Title: Burkholderia cenocepacia pvdA (L-ornithine 5-monooxygenase) [B4E997]

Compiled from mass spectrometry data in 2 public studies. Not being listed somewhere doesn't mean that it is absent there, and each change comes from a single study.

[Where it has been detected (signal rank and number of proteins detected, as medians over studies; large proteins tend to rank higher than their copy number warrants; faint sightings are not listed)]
- cultured cells: no. 1100 of 2200 (2 studies, 550 to 1600)

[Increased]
- Burkholderia cenocepacia K56-2 whole cells grown in LB; pglL deletion vs wild type: 3.7-fold (n=5)
- Burkholderia cenocepacia K56-2 whole cells grown in LB; OGC deletion vs wild type: 5.5-fold (n=5)
- Burkholderia cenocepacia K56-2 whole cells grown in LB; pglL and OGC double deletion vs wild type: 3.5-fold (n=5)